== Mus musculus Mrpl49 (Large ribosomal subunit protein mL49) ==

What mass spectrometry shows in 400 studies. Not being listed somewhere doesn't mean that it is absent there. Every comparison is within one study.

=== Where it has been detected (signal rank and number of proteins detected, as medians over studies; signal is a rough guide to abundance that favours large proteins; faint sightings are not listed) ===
MIN6 cells  no. 680 of 8300 (1 study)
KP-1 cells  no. 690 of 3600 (1 study)
hepatoma cells  no. 1500 of 8600 (1 study)
pancreatic cancer cells  no. 1400 of 7100 (1 study)
KPK cells  no. 1000 of 3700 (1 study)
hepatocytes  no. 1400 of 5300 (4 studies, 930 to 4200)
lung adenocarcinoma cells  no. 1400 of 5500 (1 study)
intestinal epithelial cells  no. 1600 of 7300 (1 study)
Renca cells  no. 610 of 920 (1 study)
neuroblastoma tumor  no. 1900 of 8200 (2 studies, 1800 to 2000)
right ventricle  no. 1500 of 4800 (4 studies, 1100 to 1800)
left ventricle  no. 1500 of 4700 (6 studies, 1200 to 2000)
mini-oocytes  no. 1700 of 6000 (1 study)
Neuro-2a cells  no. 1900 of 7200 (2 studies, 1700 to 2100)
heart left ventricle  no. 1600 of 4600 (2 studies, 1500 to 1700)
Hepa 1-6 cells  no. 1800 of 6100 (2 studies, 1000 to 2600)
C2C12 myotubes  no. 1700 of 5300 (2 studies, 690 to 2800)
primary neurons  no. 2300 of 9200 (1 study)
brown adipose tissue  no. 1600 of 4600 (9 studies, middle half 1200 to 2000)
left atrium  no. 1800 of 5300 (2 studies, 1500 to 2000)
cardiomyocytes  no. 1900 of 5800 (2 studies, 1800 to 1900)
Hoxb8 progenitor cells  no. 1700 of 4800 (1 study)
right atrium  no. 1900 of 5500 (2 studies, 1500 to 2300)
primary hepatocytes  no. 1800 of 4900 (2 studies, 1600 to 2000)
intestinal organoids  no. 1800 of 4600 (3 studies, 1700 to 1900)
GT1-7 cells  no. 1700 of 4200 (1 study)
muscle-tendon junction  no. 1600 of 3400 (1 study)
liver-recruited macrophages  no. 1800 of 4600 (1 study)
heart  no. 1700 of 3900 (27 studies, middle half 1300 to 2100)
astrocytes  no. 2300 of 6800 (2 studies, 2200 to 2400)
heart infarct border zone  no. 1500 of 2900 (1 study)
colon epithelium (Mus musculus with Citrobacter rodentium)  no. 2200 of 6300 (1 study)
tibialis anterior muscle  no. 1500 of 3000 (1 study)
Th17 cells  no. 2200 of 6000 (1 study)
kidney tubules  no. 2200 of 6100 (2 studies, 2100 to 2300)
skeletal muscle fibers  no. 1200 of 1800 (1 study)
jejunum  no. 2400 of 6700 (2 studies, 1800 to 2900)
mIMCD-3 cells  no. 2100 of 5100 (2 studies, 1100 to 3100)
skeletal muscle  no. 1800 of 3800 (7 studies, 1400 to 2500)
hematopoietic progenitor cells  no. 2400 of 6600 (1 study)
LM3 cells  no. 2200 of 5800 (1 study)
small cell lung cancer cells  no. 2200 of 5700 (1 study)
Pfa1 cells  no. 1900 of 4100 (1 study)
LLC cells  no. 2200 of 5500 (1 study)
embryo  no. 2300 of 5700 (1 study)
CD8+ T cells  no. 2500 of 6700 (9 studies, middle half 2100 to 3100)
B16 cells  no. 2300 of 5600 (1 study)
kidney  no. 2400 of 5900 (16 studies, middle half 2100 to 3100)
marginal zone B cells  no. 2200 of 4900 (1 study)
splenic marginal zone B cells  no. 2200 of 4900 (1 study)
cecal submucosal edema  no. 1400 of 2100 (1 study)
NIH-3T3 cells  no. 2200 of 4900 (5 studies, 900 to 3000)
colon  no. 2700 of 7500 (5 studies, 2000 to 3500)
small intestine  no. 2500 of 6000 (2 studies, 2200 to 2800)
NCU10K cells  no. 1900 of 3600 (1 study)
large intestine  no. 2700 of 7300 (1 study)
spinal cord stem cell cultures  no. 2800 of 7700 (1 study)
small intestine epithelium  no. 2100 of 4200 (2 studies, 1500 to 2600)
spermatogonia  no. 2500 of 5900 (2 studies, 2400 to 2600)
liver  no. 2300 of 5200 (63 studies, middle half 1900 to 3000)
kidney medullary cells  no. 2100 of 4200 (1 study)
soleus muscle  no. 2300 of 4900 (4 studies, 2200 to 3400)
primary myoblasts  no. 2400 of 5000 (2 studies, 2100 to 2600)
CD4+ T cells  no. 2800 of 7100 (5 studies, 2300 to 4600)
dorsal root ganglion  no. 3000 of 7900 (3 studies, 2300 to 4400)
immortalized macrophages  no. 2400 of 4900 (1 study)
intestine  no. 2900 of 7600 (3 studies, 1600 to 3000)
Th2 cells  no. 2800 of 7200 (2 studies, 2000 to 3700)
embryonic stem cells  no. 2400 of 5000 (25 studies, middle half 1800 to 2900)
CGR8 cells  no. 2600 of 6000 (1 study)
adipose tissue  no. 2700 of 6500 (1 study)
preCFU-E bone marrow progenitors  no. 2300 of 4400 (1 study)
Y1 cells  no. 2000 of 3400 (1 study)
macrophages  no. 2600 of 5500 (2 studies, 2400 to 2700)
BV-2 cells  no. 2700 of 6200 (3 studies, 2300 to 2800)
immortalized bone marrow-derived macrophages  no. 2600 of 5700 (2 studies, 2200 to 3000)
lymph node T cells  no. 2900 of 7000 (1 study)
bEnd.3 cells  no. 2600 of 5300 (2 studies, 2600 to 2700)
cortical cultures  no. 2400 of 4200 (1 study)
fibroblasts  no. 2900 of 6400 (2 studies, 2000 to 3800)
blood progenitor cells  no. 3300 of 8300 (1 study)
blastocyst  no. 2400 of 4200 (1 study)
brain endothelial cells  no. 3100 of 7200 (1 study)
colon epithelial cells  no. 2600 of 4700 (5 studies, 1300 to 3300)
peritoneal macrophages  no. 3100 of 6800 (1 study)
pancreatic islets  no. 3200 of 7200 (2 studies, 2900 to 3600)
IMG microglial cells  no. 3500 of 8100 (1 study)
osteoclasts  no. 2300 of 3500 (1 study)
gastrocnemius muscle  no. 2700 of 4700 (2 studies, 2600 to 2700)
embryonic fibroblasts  no. 3100 of 6500 (16 studies, middle half 2400 to 3500)
cortical neurons  no. 3100 of 6500 (4 studies, 2000 to 4500)
thymus  no. 3500 of 7900 (2 studies, 3300 to 3600)
spermatocytes  no. 3300 of 7000 (1 study)
gonadal adipose tissue  no. 3200 of 6400 (1 study)
muscle  no. 2300 of 3500 (1 study)
pluripotent stem cells  no. 3300 of 7000 (1 study)
cortical cultures (Mus musculus with Human alphaherpesvirus 1)  no. 2500 of 4100 (1 study)
cardiac outflow tract  no. 3100 of 6200 (1 study)
head  no. 3000 of 5800 (1 study)
J774A.1 cells  no. 3100 of 5900 (1 study)
skin fibroblasts  no. 3000 of 5400 (1 study)
cytotoxic T cells  no. 3300 of 6600 (5 studies, 2800 to 3700)
cerebellum  no. 3300 of 6700 (4 studies, 1700 to 4200)
fetal liver HSPCs  no. 2500 of 3800 (1 study)
embryonic cerebral cortex  no. 3200 of 6200 (2 studies, 2900 to 3500)
RAW264.7 cells  no. 2900 of 5100 (4 studies, 790 to 3800)
NSC-34 cells  no. 3200 of 6300 (1 study)
iKras PDAC cells  no. 2900 of 5100 (1 study)
lung fibroblasts  no. 3400 of 7100 (1 study)
spleen  no. 3700 of 8200 (6 studies, 2200 to 4900)
glomerulus  no. 3000 of 5100 (4 studies, 2300 to 4200)
hippocampal neurons  no. 3700 of 8000 (1 study)
stomach  no. 3600 of 7700 (3 studies, 3600 to 3700)
diaphragm  no. 3300 of 6100 (1 study)
reprogrammed hepatocytes  no. 2600 of 3800 (1 study)
full-grown oocytes  no. 2800 of 4200 (1 study)
visceral adipose tissue  no. 3400 of 6300 (2 studies, 2200 to 4600)
B16-F10 cells  no. 3700 of 7400 (1 study)
neural stem cells  no. 3500 of 6500 (2 studies, 2500 to 4400)
brain  no. 3500 of 6700 (20 studies, middle half 2700 to 4000)
somites  no. 3800 of 7500 (1 study)
activated B cells  no. 3900 of 7800 (2 studies, 2900 to 4900)
splenic red pulp macrophages  no. 3500 of 6400 (1 study)
bone marrow pro/pre-B cells  no. 2900 of 4200 (1 study)
cecum  no. 2900 of 4200 (1 study)
cultured hippocampal neurons  no. 3000 of 4400 (1 study)
spleen B cells  no. 3300 of 5300 (1 study)
gastruloids  no. 3200 of 5000 (1 study)
γδT17 cells  no. 3500 of 6100 (1 study)
preMegE bone marrow progenitors  no. 2900 of 4200 (1 study)
B cells  no. 3500 of 6000 (3 studies, 2300 to 4100)
pancreatic epithelial cells  no. 3300 of 5400 (1 study)
epididymal white adipose tissue  no. 3500 of 6100 (2 studies, 3100 to 4000)
round spermatids  no. 3800 of 7000 (1 study)
proximal colon  no. 3500 of 5900 (1 study)
pancreatic cancer organoids  no. 3300 of 5100 (1 study)
anterior presomitic mesoderm  no. 4000 of 7500 (1 study)
preosteoclasts  no. 3400 of 5600 (1 study)
microglia  no. 3700 of 6300 (3 studies, 3100 to 4200)
subcutaneous adipose tissue  no. 4300 of 8700 (1 study)
MutuDC cells  no. 3800 of 6400 (1 study)
testis  no. 4200 of 7800 (4 studies, 2600 to 5400)
distal colon  no. 3600 of 6000 (1 study)
Ba/F3 cells  no. 3600 of 5700 (1 study)
calvarial osteoblasts  no. 3300 of 4800 (1 study)
cerebral cortex  no. 3900 of 6800 (5 studies, 3000 to 4400)
pancreas  no. 4100 of 7400 (2 studies, 4100 to 4200)
retina  no. 3900 of 6800 (2 studies, 3300 to 4600)
kidney glomerulus  no. 4500 of 8800 (1 study)
T cells  no. 4200 of 7400 (1 study)
neocortex  no. 3500 of 5100 (1 study)
subcutaneous white adipose tissue  no. 3800 of 6100 (3 studies, 3100 to 4300)
E0771 cells  no. 3800 of 6000 (1 study)
ovary  no. 4300 of 7900 (1 study)
BMA3.1A7 cells  no. 3600 of 5500 (1 study)
posterior presomitic mesoderm  no. 4200 of 7400 (1 study)
striatum  no. 3900 of 6100 (2 studies, 3500 to 4300)
hippocampus  no. 3700 of 5700 (12 studies, middle half 3100 to 4200)
N9 microglia  no. 4000 of 6300 (1 study)
bone marrow-derived macrophages  no. 4000 of 6200 (5 studies, 1900 to 4600)
muscle stem cells  no. 4200 of 6900 (1 study)
hypothalamus  no. 4300 of 7100 (3 studies, 3700 to 4600)
mast cells  no. 4200 of 6600 (1 study)
bone marrow  no. 4500 of 7600 (2 studies, 4200 to 4800)
ileum  no. 4000 of 6100 (1 study)
forebrain  no. 4600 of 7600 (1 study)
lung  no. 5100 of 8800 (2 studies, 4300 to 5800)
ML-1 cells  no. 4600 of 7000 (1 study)
bone marrow inflammatory monocytes  no. 4500 of 6700 (1 study)
thalamus  no. 5200 of 8800 (1 study)
cortex  no. 4500 of 6700 (1 study)
embryo head  no. 4700 of 7400 (1 study)
cultured microglia  no. 4600 of 7000 (1 study)
gonadal white adipocytes  no. 4800 of 7600 (1 study)
glomeruli  no. 5900 of 9700 (1 study)

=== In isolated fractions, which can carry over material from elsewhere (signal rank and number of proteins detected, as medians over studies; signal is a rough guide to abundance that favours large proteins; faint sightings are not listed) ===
heart, mitochondria  no. 470 of 2200 (2 studies, 340 to 600)
embryonic stem cells, nucleus  no. 1800 of 6700 (1 study)
bone marrow, membranes  no. 2300 of 8500 (1 study)

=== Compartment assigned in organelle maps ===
mitochondrion  liver, E14TG2a cells

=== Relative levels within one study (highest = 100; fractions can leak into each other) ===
kidney 100
BV-2 cells 100, cultured microglia 17, microglia 15
kidney 100, liver 89, brain 45
heart 100, small intestine 80, kidney 80, liver 62, down to lung 21
fractions of 4T1 cells: motile vesicles 100, blebbisomes 98, 2800 g pellet 18, large extracellular vesicles 6

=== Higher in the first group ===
8-cell embryo vs 4-cell embryo — mouse oocytes and preimplantation embryos — quantified only in 8-cell (n=3)
activated vs naive — primary B cells from mouse lymph nodes — 2× (n=3)
LPS and IL-4 (24 h) vs naive — CD19+ B cells sorted from lymph nodes of adult C57BL/6 mice — 1.6× (n=3)
anti-IgM (40 h) vs naive — B cells purified from lymph nodes of adult C57BL/6 mice — 1.6× (n=3)
anti-IgM + anti-CD40 (40 h) vs naive — B cells purified from lymph nodes of adult C57BL/6 mice — 2.1× (n=3)
anti-IgM + anti-CD40 + IL-4 (40 h) vs naive — B cells purified from lymph nodes of adult C57BL/6 mice — 1.9× (n=3)
anti-IgM + IL-4 (40 h) vs naive — B cells purified from lymph nodes of adult C57BL/6 mice — 1.7× (n=3)
CD3/CD28 activation for 48 h vs non-stimulated, empty vector — primary CD4+ T cells from mice transduced with an empty vector — 1.6× (n=4)
CD3/CD28 stimulation for 48 h vs not stimulated, Foxk1 knockout — CD8+ T cells from wild-type mice — 1.6× (n=4)
CYLD-deficient vs wild-type, day 3 of reprogramming — mouse embryonic fibroblasts and early iPSC colonies during reprogramming with Yamanaka factors — 1.9× (n=3)
CYLD-deficient vs wild-type, day 4 of reprogramming — mouse embryonic fibroblasts and early iPSC colonies during reprogramming with Yamanaka factors — 1.8× (n=3)
day 3 vs day 0 of reprogramming, CYLD-deficient — mouse embryonic fibroblasts and early iPSC colonies during reprogramming with Yamanaka factors — 1.6× (n=3)
Lonp1 siRNA knockdown vs non-targeting siRNA, both in Clpp knockout cells — immortalized mouse embryonic fibroblasts — 1.6× (n=3)
COX10 knockout vs wild type — gastrocnemius muscle of adult male mice — 3.8× (n=3)
96 h vs 0 h — mouse embryonic stem cell-derived gastruloids — 1.7× (n=3)
120 h vs 0 h — mouse embryonic stem cell-derived gastruloids — 1.7× (n=3)
cardiac-specific Cox10 knockout vs wild type — heart of young mice — 1.4× (n=5)
Lrpprc knockout vs control — Percoll-purified mitochondria from hearts of mice — 1.9× (n=3)
Foxn1 overexpression vs GFP control, both in hypoxia — cultured mouse keratinocytes co-cultured with dermal fibroblasts — 1.6×
4 weeks vs 1 week of age — kidney of C57BL/6J mice — 1.6× (n=10)
DEN-induced tumor vs saline-treated liver — mitochondria isolated from liver of adult C3H/HeJ mice — 1.6× (n=8)
liver-specific Lonp1 knockout vs wild type — liver of mice — 2.1× (n=3)
osmotic stress (sucrose 450 mosm/L, 24 h) vs control medium, both mock transfected — mouse embryonic fibroblast (MEF) cells — 1.6× (n=5)
4F mini-oocytes (day 21) vs in vivo fully grown oocytes — oocyte-like cells (mini-oocytes) induced in culture from mouse embryonic stem cells vs fully grown oocytes collected from ovaries of mice — 3.9× (n=3)
8F mini-oocytes (day 21) vs in vivo fully grown oocytes — oocyte-like cells (mini-oocytes) induced in culture from mouse embryonic stem cells vs fully grown oocytes collected from ovaries of mice — 3.9× (n=3)
postnatal day 15 vs day 10 — oocytes isolated from mouse ovaries — 2.6× (n=6)
cold (5 °C) vs thermoneutral (30 °C), 3 weeks — subcutaneous white adipose tissue of male C57BL/6J mice — 2.9× (n=5)

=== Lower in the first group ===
rapamycin vs no rapamycin, both with anti-IgM + anti-CD40 + IL-4 — primary B cells from mouse lymph nodes, activated in culture — 1.9× (n=3)
cold (6 °C) for 3 days vs thermoneutrality (30 °C) — crude mitochondrial fraction from brown adipose tissue of adult mice — 1.6× (n=3)
cold (6 °C) for 7 days vs thermoneutrality (30 °C) — crude mitochondrial fraction from brown adipose tissue of adult mice — 1.8× (n=3)
high-fat diet vs normal chow diet — interscapular brown adipose tissue of mice — 1.4× (n=4)
ZNG1 mutant vs wild type, both with Beng50 — cultured mouse cells with mutant ZNG1 vs cultured mouse cells with wild-type ZNG1 — 1.7× (n=4)
Usp30 knockout vs wild type, IL-2 maintained — in vitro activated cytotoxic T lymphocytes from mouse, maintained in IL-2 — 5.8× (n=4)
Usp30 knockout vs wild type, both restimulated with anti-CD3 for 4.5 h — in vitro activated cytotoxic T lymphocytes from mouse, maintained in IL-2 — 4.6× (n=4)
Usp30 knockout vs wild type, both restimulated with anti-CD3 for 4.5 h plus cycloheximide — in vitro activated cytotoxic T lymphocytes from mouse, maintained in IL-2 — 9.5× (n=4)
cycloheximide vs none, during 4.5 h anti-CD3 restimulation, Usp30 knockout — in vitro activated cytotoxic T lymphocytes from mouse, maintained in IL-2 — 2× (n=4)
Ssbp1 knockout vs control — ultrapure mitochondria isolated from hearts of 17-week-old mice — 1.6× (n=5)
Twnk knockout vs control — Percoll-purified mitochondria from hearts of mice — quantified only in Twnk control (n=3)
day 4 neutrophils vs day 0 progenitors, control cells — neutrophils differentiated from mouse Hoxb8 cells for 4 days vs mouse Hoxb8 cell-derived progenitors, before differentiation — 2.3× (n=3)
Pam3CSK4 priming then transfected lipid IVa vs untreated — immortalized bone-marrow-derived macrophages from mice — 3.8× (n=3)
high-fat diet-induced obesity vs chow-fed control — inguinal white adipose tissue of adult male C57BL/6J mice — quantified only in chow control (n=5)
late 1-cell embryo vs MII oocyte — mouse oocytes and preimplantation embryos — quantified only in MII oocyte (n=3)
IMT vs vehicle, both on a chow diet — liver tissue of adult male C57BL/6N mice on a chow diet — 4.1× (n=3)
IMT vs vehicle, both on a high-fat diet — liver tissue of adult male C57BL/6N mice on a high-fat diet — 4.4× (n=3)
IMT vs vehicle, both on a chow diet — ultrapure mitochondria isolated from liver of adult male C57BL/6N mice on a chow diet — 3.1× (n=3)
IMT vs vehicle, both on a high-fat diet — ultrapure mitochondria isolated from liver of adult male C57BL/6N mice on a high-fat diet — 3.4× (n=3)
cycloheximide vs control — mouse NIH/3T3 fibroblasts — 2.5× (n=4)
Pkp2 conditional knockout vs control — right ventricle of mice — 1.4× (n=5)
CAG-TFAM overexpression vs control — skeletal muscle of C57BL/6N mice — 4.7× (n=4)
zileuton vs vehicle gel, both with imiquimod — back skin of adult mice — 1.5× (n=6)
fluvastatin pre-treatment vs none, both LPS + IL-4 in normal medium — splenic B cells from adult C57BL/6J mice — 1.8× (n=4)

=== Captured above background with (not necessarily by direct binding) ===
Mta3-FLAG pull-down vs untagged control pull-down — anti-FLAG pull-downs from nuclear extracts of mouse E14 embryonic stem cells — quantified only in Mta3 bait (n=3, technical repeats)

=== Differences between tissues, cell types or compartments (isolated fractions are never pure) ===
MoVes vs large EVs — extracellular vesicles from mouse 4T1 breast cancer cells — 14× higher (n=3)
FnBPA5-positive vs FnBPA5-negative regions — Salmonella-infected cecal mucosa of adult C57BL/6 mice, laser-capture microdissected, day 3 after infection — 2.9× lower (n=4)
RFP-positive vs reporter-negative cells — FACS-sorted cells from mouse embryonic stem cell-derived gastruloids — 1.6× lower (n=3)
kidney vs brain — Mus musculus — 2.2× higher (n=2)
kidney vs liver, ZT7 — Mus musculus nuclear extract — 2× higher (n=3)
liver vs brain — Mus musculus — 2× higher (n=2)
lung vs kidney — Mus musculus — quantified only in kidney (n=3)
lung vs liver, ZT10 — Mus musculus nuclear extract — 4.9× lower (n=3)
preCFU-E vs preMegE, both wild type — Mus musculus — 1.8× higher (n=3)
tendon vs central muscle — soleus muscle of mice, dissected into parts — 3.4× lower (n=4)
tendon vs muscle-tendon junction — soleus muscle of mice, dissected into parts — 3.4× lower (n=4)